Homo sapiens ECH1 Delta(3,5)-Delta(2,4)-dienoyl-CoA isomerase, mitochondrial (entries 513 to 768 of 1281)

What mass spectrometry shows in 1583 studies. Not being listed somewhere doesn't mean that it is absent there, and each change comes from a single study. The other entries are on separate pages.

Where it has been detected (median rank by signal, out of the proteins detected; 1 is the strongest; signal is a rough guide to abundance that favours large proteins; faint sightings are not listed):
CHLA-266 cells [rank 650 of 2700 (1 study)]
skeletal muscle myotubes [rank 730 of 3400 (2 studies, 700 to 760)]
alveolar type 2 epithelial cells [rank 640 of 2600 (1 study)]
skull [rank 820 of 4200 (2 studies, 390 to 1200)]
thrombus [rank 530 of 1800 (2 studies, 370 to 690)]
CCRF-CEM cells [rank 760 of 3600 (1 study)]
KM12 cells [rank 940 of 5500 (2 studies, 660 to 1200)]
H460 cells [rank 880 of 4800 (2 studies, 730 to 1000)]
RKO cells [rank 950 of 5600 (8 studies, middle half 700 to 1300)]
HCC38 cells [rank 400 of 960 (1 study)]
MKN45 cells [rank 630 of 2400 (1 study)]
neural stem cells [rank 1200 of 8400 (2 studies, 1100 to 1200)]
blood platelets [rank 650 of 2600 (4 studies, 480 to 1300)]
medulla oblongata [rank 700 of 2900 (1 study)]
meningioma [rank 460 of 1300 (2 studies, 200 to 720)]
embryonic stem cells [rank 1100 of 7100 (6 studies, 470 to 2800)]
SEM cells [rank 1200 of 8100 (1 study)]
NCI-H1650 cells [rank 750 of 3300 (1 study)]
NCI-H929 cells [rank 1200 of 8500 (1 study)]
BPH1 cells [rank 520 of 1600 (1 study)]
NB4 cells [rank 920 of 4900 (2 studies, 910 to 930)]
NUGC-4 cells [rank 630 of 2300 (1 study)]
HFFF2 cells [rank 1100 of 6700 (1 study)]
alveoli [rank 490 of 1400 (1 study)]
cardiac endothelial cells [rank 1200 of 8400 (1 study)]
ChiPS4 cells [rank 820 of 3900 (1 study)]
coronary artery smooth muscle cells [rank 800 of 3600 (2 studies, 670 to 920)]
SKOV3-IP1 cells [rank 1100 of 6300 (1 study)]
urinary bladder [rank 740 of 3100 (2 studies, 650 to 820)]
Hs 766T cells [rank 650 of 2400 (2 studies, 460 to 840)]
UPMD2 cells [rank 750 of 3200 (1 study)]
HSB-2 cells [rank 770 of 3300 (1 study)]
urothelial cells [rank 1200 of 7500 (1 study)]
OECM-1 cells [rank 1100 of 6700 (1 study)]
luminal progenitor cells [rank 1000 of 5800 (1 study)]
PNT1A cells [rank 980 of 5300 (1 study)]
Mast97 cells [rank 1300 of 8700 (1 study)]
gingiva [rank 510 of 1400 (1 study)]
lung airway cells [rank 520 of 1500 (1 study)]
lymphoblastoid cells [rank 810 of 3600 (2 studies, 500 to 1100)]
SK-MEL-239 cells [rank 930 of 4700 (1 study)]
Burkitt lymphoma tumor [rank 940 of 4900 (1 study)]
HAP1 cells [rank 1100 of 7000 (12 studies, middle half 730 to 1300)]
iPSC-derived astrocytes (Homo sapiens with JC polyomavirus) [rank 1200 of 7600 (1 study)]
kidney stone [rank 270 of 400 (1 study)]
iPSC-derived neural cells [rank 1300 of 8300 (1 study)]
vagina (microbial community with Homo sapiens) [rank 320 of 520 (1 study)]
SCaBER cells [rank 1000 of 5400 (1 study)]
spinal cord [rank 400 of 820 (1 study)]
dermal interstitial fluid [rank 500 of 1300 (1 study)]
NB1 cells [rank 1300 of 8300 (2 studies, 980 to 1600)]
iris [rank 730 of 2800 (1 study)]
K562 cells [rank 1100 of 5900 (23 studies, middle half 680 to 1300)]
dentate gyrus [rank 980 of 4900 (1 study)]
umbilical vein endothelial cells [rank 1000 of 5400 (5 studies, 680 to 1900)]
podocytes [rank 730 of 2700 (2 studies, 660 to 790)]
BE(2)-C cells [rank 1000 of 5400 (2 studies, 640 to 1400)]
coronary artery endothelial cells [rank 880 of 3900 (4 studies, 670 to 1400)]
GSC456 glioblastoma stem cells [rank 1200 of 7000 (1 study)]
brain organoids (Homo sapiens with Oropouche virus) [rank 1000 of 5200 (1 study)]
skin [rank 760 of 2900 (13 studies, middle half 490 to 960)]
urothelial cells (Homo sapiens with BK polyomavirus) [rank 1200 of 7500 (1 study)]
monocyte-derived dendritic cells [rank 650 of 2100 (1 study)]
EBC-1 cells [rank 1000 of 5000 (2 studies, 970 to 1000)]
myospheres [rank 710 of 2500 (1 study)]
glioblastoma [rank 840 of 3400 (8 studies, middle half 510 to 1100)]
HEK293T cells [rank 1000 of 5300 (45 studies, middle half 780 to 1300)]
mature scar [rank 540 of 1400 (1 study)]
liver endothelial cells [rank 1300 of 8400 (1 study)]
premotor cortex [rank 880 of 3700 (1 study)]
pancreatic stroma [rank 650 of 2000 (1 study)]
trigeminal ganglion [rank 700 of 2300 (1 study)]
lentoid bodies [rank 1400 of 8700 (1 study)]
anterior lens capsule [rank 1100 of 5500 (1 study)]
PEO1 cells [rank 1200 of 6300 (1 study)]
cerebellar white matter [rank 440 of 890 (1 study)]
Panc 10.05 cells [rank 1100 of 5500 (1 study)]
SW48 cells [rank 860 of 3400 (1 study)]
medial ganglionic eminence [rank 410 of 760 (1 study)]
VM-Cub-1 cells [rank 730 of 2400 (1 study)]
BEAS-2B cells [rank 1100 of 5100 (2 studies, 670 to 1500)]
pancreatic β-like cell spheroids [rank 730 of 2400 (1 study)]
HUVEC [rank 1200 of 6000 (7 studies, 640 to 1900)]
cartilage chondrocytes [rank 840 of 3100 (1 study)]
MDA-MB-435 cells [rank 680 of 2000 (1 study)]
fibroblasts (Homo sapiens with Human betaherpesvirus 5) [rank 1300 of 6900 (1 study)]
HPB-ALL cells [rank 860 of 3200 (1 study)]
IMR-32 cells [rank 860 of 3200 (1 study)]
JHOC-5 cells [rank 1300 of 6900 (2 studies, 820 to 1700)]
293T cells [rank 1100 of 5400 (2 studies, 790 to 1400)]
fibroblasts [rank 1200 of 5700 (6 studies, 930 to 2300)]
pancreatic stellate cells [rank 800 of 2800 (2 studies, 740 to 870)]
Expi293F cells [rank 890 of 3400 (1 study)]
mammary gland [rank 470 of 950 (1 study)]
temporal lobe [rank 950 of 3800 (1 study)]
SK-OV-3 cells [rank 900 of 3400 (6 studies, 420 to 1200)]
Purkinje cells [rank 900 of 3400 (1 study)]
glioblastoma tumor [rank 870 of 3100 (1 study)]
THP-1 cells (Homo sapiens with Mycobacterium marinum) [rank 860 of 3100 (1 study)]
Ramos cells [rank 1000 of 4500 (5 studies, 460 to 1600)]
MCF7 and T47D cells [rank 1300 of 7400 (1 study)]
osteosarcoma cells [rank 1300 of 7100 (1 study)]
AMO-1 cells [rank 980 of 3900 (2 studies, 300 to 1700)]
SK-MEL-2 cells [rank 1300 of 6600 (1 study)]
HFFF-TERT fibroblasts (Homo sapiens with human cytomegalovirus) [rank 1200 of 5800 (1 study)]
brain endothelial cells [rank 1400 of 8500 (1 study)]
HPAF-II cells [rank 810 of 2700 (3 studies, 590 to 880)]
HUVEC-CS cells [rank 1200 of 5900 (1 study)]
SK-N-BE(2)-C cells [rank 1100 of 4700 (1 study)]
HSC-6 cells [rank 890 of 3200 (1 study)]
C1R cells [rank 740 of 2200 (1 study)]
dermis [rank 790 of 2500 (2 studies, 560 to 1000)]
LNCaP-abl cells [rank 680 of 1900 (1 study)]
kidney tubular epithelial cells [rank 1500 of 9200 (1 study)]
dental pulp [rank 470 of 870 (1 study)]
iPSC-derived neuronal cells [rank 1400 of 7600 (1 study)]
451Lu cells [rank 1000 of 4000 (1 study)]
AC16 cells [rank 1300 of 6500 (2 studies, 740 to 1800)]
white matter [rank 810 of 2600 (5 studies, 590 to 970)]
mesenchymal stem cells [rank 1100 of 4800 (4 studies, 420 to 2600)]
midbrain organoids [rank 1100 of 4400 (2 studies, 540 to 1600)]
epidermis of skin equivalent [rank 980 of 3700 (1 study)]
HPDE cells [rank 820 of 2500 (1 study)]
teratoma [rank 950 of 3400 (1 study)]
skeletal muscle organoids [rank 490 of 920 (1 study)]
amygdala [rank 670 of 1700 (1 study)]
PL45 cells [rank 810 of 2500 (1 study)]
prefrontal cortex [rank 660 of 1600 (3 studies, 570 to 980)]
SW480 and SW620 cells [rank 990 of 3700 (1 study)]
blood outgrowth endothelial cells [rank 1500 of 8300 (1 study)]
keratinocytes [rank 1000 of 4100 (6 studies, 540 to 1300)]
bile [rank 740 of 2000 (2 studies, 690 to 800)]
iPSC-derived cardiomyocyte differentiation culture [rank 1100 of 4400 (1 study)]
MOLT-16 cells [rank 960 of 3400 (1 study)]
NBL-S cells [rank 1000 of 3900 (1 study)]
GP2d cells [rank 1300 of 6200 (1 study)]
RT-112 cells [rank 850 of 2600 (1 study)]
vertebral bone marrow [rank 460 of 760 (1 study)]
appendix [rank 750 of 2000 (1 study)]
OSU-CLL cells [rank 490 of 840 (1 study)]
SNU-C5 cells (Homo sapiens with Escherichia coli) [rank 1600 of 9100 (1 study)]
RD cells (Homo sapiens with Enterovirus A71) [rank 860 of 2600 (1 study)]
naive pluripotent stem cells [rank 1100 of 4300 (1 study)]
MDA-MB-231 cells [rank 1100 of 4100 (38 studies, middle half 880 to 1400)]
sonicate fluid [rank 740 of 1900 (2 studies, 610 to 860)]
infrarenal aorta [rank 820 of 2300 (1 study)]
cancer-associated fibroblasts [rank 1400 of 6700 (2 studies, 1300 to 1500)]
low-density neutrophils [rank 970 of 3200 (1 study)]
breast lobules [rank 510 of 900 (1 study)]
renal proximal tubular epithelial cells [rank 1500 of 7500 (1 study)]
nasal secretions [rank 640 of 1400 (1 study)]
fibroblastic foci [rank 770 of 2000 (2 studies, 700 to 850)]
astrocytes [rank 1100 of 4000 (3 studies, 410 to 1400)]
aortic endothelial cells [rank 1400 of 6100 (2 studies, 1300 to 1400)]
SNU-C5 cells [rank 1500 of 8000 (1 study)]
Caco-2 cells (Homo sapiens with Severe acute respiratory syndrome coronavirus 2) [rank 1200 of 5100 (4 studies, 980 to 1800)]
bone marrow mesenchymal stromal cells [rank 1200 of 4800 (2 studies, 480 to 1900)]
IGROV1 cells [rank 1300 of 5200 (1 study)]
iPS cells [rank 1100 of 3800 (4 studies, 970 to 1100)]
intestine [rank 850 of 2400 (2 studies, 280 to 1400)]
dorsolateral prefrontal cortex [rank 940 of 2800 (1 study)]
kidney endothelial cells [rank 1600 of 8500 (1 study)]
Caco-2 cells [rank 1200 of 4900 (6 studies, 280 to 4500)]
cerebellar cortex [rank 600 of 1100 (2 studies, 430 to 760)]
DLD-1 cells [rank 1100 of 4200 (8 studies, middle half 950 to 1300)]
internal thoracic artery endothelial cells [rank 970 of 3000 (1 study)]
neutrophils [rank 960 of 2900 (5 studies, 570 to 1500)]
HCCLM3 cells [rank 1400 of 5800 (1 study)]
amnion [rank 820 of 2100 (1 study)]
Caki-1 cells [rank 840 of 2200 (3 studies, 830 to 1300)]
osteoblasts [rank 1500 of 7100 (1 study)]
HCT116 cells [rank 1300 of 5300 (33 studies, middle half 1100 to 2000)]
frontal lobe [rank 980 of 3000 (1 study)]
bone marrow mesenchymal stem cells [rank 1100 of 4000 (3 studies, 600 to 2600)]
renal proximal tubular epithelial cells (Homo sapiens with BK polyomavirus) [rank 1600 of 7500 (1 study)]
HaCaT cells [rank 1100 of 3900 (7 studies, 360 to 3400)]
differentiated SH-SY5Y cells [rank 660 of 1300 (1 study)]
ARPE-19 cells [rank 1500 of 6600 (2 studies, 1400 to 1600)]
MM.1S cells [rank 1400 of 5600 (8 studies, middle half 980 to 1600)]
lung endothelial cells [rank 1700 of 8500 (1 study)]
MDA-MB-231-LM2 cells [rank 1400 of 5600 (1 study)]
endometrial stromal cells [rank 660 of 1300 (1 study)]
K029A cells [rank 1500 of 6600 (1 study)]
DKFZ-BT40 cells [rank 1400 of 5600 (1 study)]
endothelial cells [rank 960 of 2700 (2 studies, 410 to 1500)]
MFM223 and MDA-MB-231 cells [rank 1500 of 6900 (1 study)]
H1792 cells [rank 1000 of 2900 (1 study)]
HMC3 cells [rank 1700 of 8100 (2 studies, 1100 to 2200)]
N/TERT keratinocytes [rank 1300 of 4700 (1 study)]
circulating osteoprogenitor cells [rank 1000 of 2900 (1 study)]
HFFF-TERT fibroblasts (Homo sapiens with Human betaherpesvirus 5) [rank 1600 of 7000 (2 studies)]
C-28/I2 cells [rank 1200 of 3800 (1 study)]
ACHN cells [rank 1100 of 3400 (1 study)]
glomeruli [rank 750 of 1600 (3 studies, 430 to 910)]
motor cortex [rank 1000 of 3000 (1 study)]
melanoma tumor [rank 980 of 2700 (1 study)]
decidua [rank 820 of 1900 (1 study)]
skin fibroblasts [rank 1200 of 4300 (8 studies, middle half 1000 to 1400)]
92-1 cells [rank 1000 of 2900 (1 study)]
gingival fibroblasts (Homo sapiens with Human alphaherpesvirus 1) [rank 1400 of 5200 (1 study)]
intracellular in epithelial cells (Pseudomonas aeruginosa with Homo sapiens) [rank 1200 of 4200 (1 study)]
BT-549 cells [rank 1500 of 5900 (4 studies, 1100 to 3300)]
SK-BR-3 cells [rank 1400 of 5700 (2 studies, 680 to 2200)]
dermal microvascular endothelial cells [rank 1600 of 6700 (2 studies, 1100 to 2100)]
dermal fibroblasts [rank 1400 of 5300 (10 studies, middle half 1300 to 1700)]
PC-3 and PC-3M cells [rank 990 of 2600 (1 study)]
myoblasts [rank 1000 of 2700 (2 studies, 650 to 1400)]
SiHa cells (Homo sapiens with Human papillomavirus type 16) [rank 1200 of 3900 (1 study)]
LUHMES cells [rank 1300 of 4700 (2 studies, 1300 to 1400)]
carotid artery [rank 910 of 2200 (1 study)]
hTERT-BJ-5ta fibroblasts [rank 940 of 2300 (1 study)]
HCA2 fibroblasts [rank 870 of 2000 (1 study)]
MNT-1 cells [rank 1500 of 5800 (2 studies, 1100 to 1900)]
saliva [rank 570 of 820 (1 study)]
striatum [rank 570 of 840 (1 study)]
MCF7-TR cells [rank 710 of 1300 (1 study)]
fibroblasts (Homo sapiens with human cytomegalovirus) [rank 1600 of 6600 (1 study)]
trophectoderm stem cells [rank 1100 of 3000 (1 study)]
urothelial tumoroids [rank 1200 of 3800 (1 study)]
T24 cells [rank 1500 of 5700 (3 studies, 1500 to 1900)]
gingival crevicular fluid [rank 600 of 880 (1 study)]
intervertebral disc (Homo sapiens with Mycobacterium tuberculosis) [rank 750 of 1400 (1 study)]
KGN cells [rank 1300 of 4100 (3 studies, 530 to 1600)]
cancer cell lines [rank 1700 of 6900 (2 studies, 830 to 2500)]
MelJuSo cells [rank 1400 of 5000 (2 studies, 870 to 2000)]
HFF-1 cells [rank 1500 of 5400 (3 studies, 910 to 1700)]
OVCAR-8 cells [rank 1600 of 6300 (2 studies, 580 to 2600)]
HFFF2 cells (Homo sapiens with Human betaherpesvirus 5) [rank 1700 of 6800 (1 study)]
neural stem cell spheroids [rank 1000 of 2600 (1 study)]
NCI-H1568 cells [rank 1700 of 7200 (1 study)]
HMEC-1 cells [rank 1200 of 3300 (1 study)]
colon cancer cells [rank 1600 of 6100 (1 study)]
bronchoalveolar lavage fluid [rank 910 of 2000 (3 studies, 370 to 1200)]
olfactory neuroepithelial cells [rank 1100 of 2900 (1 study)]
OE33 cells [rank 1400 of 4600 (2 studies, 1300 to 1400)]
OV231 cells [rank 1700 of 7200 (1 study)]
femoral artery [rank 1200 of 3600 (1 study)]
RPTEC/TERT1 cells [rank 1200 of 3300 (2 studies, 940 to 1500)]
UM-UC-3 cells [rank 1300 of 4100 (2 studies, 1100 to 1500)]
COR-L24 cells [rank 1900 of 8500 (1 study)]
WI-38 cells [rank 1000 of 2500 (1 study)]
endometrial organoids [rank 680 of 1100 (1 study)]
synovial fibroblasts [rank 1600 of 6000 (1 study)]
aortic valve [rank 1300 of 3800 (1 study)]
urothelial tumor cells [rank 1300 of 3700 (1 study)]
dental pulp stem cells [rank 1400 of 4400 (1 study)]
bone marrow stromal cells [rank 1100 of 2800 (2 studies, 310 to 1900)]
HK-2 cells (Homo sapiens with Severe acute respiratory syndrome coronavirus 2) [rank 1400 of 4300 (1 study)]
U251 cells [rank 1600 of 5400 (3 studies, 1300 to 1700)]
pluripotent stem cell-derived neurons [rank 1400 of 4100 (1 study)]
MEL202 R625G-DEG cells [rank 1900 of 7900 (1 study)]
brain microvascular endothelial cells [rank 1500 of 4900 (5 studies, 1100 to 1900)]
QH cells [rank 1300 of 3500 (1 study)]
tumor pericytes [rank 1600 of 5600 (1 study)]
pancreatic tumor stroma [rank 950 of 1900 (1 study)]
U2OS cells [rank 1500 of 4800 (20 studies, middle half 1100 to 2000)]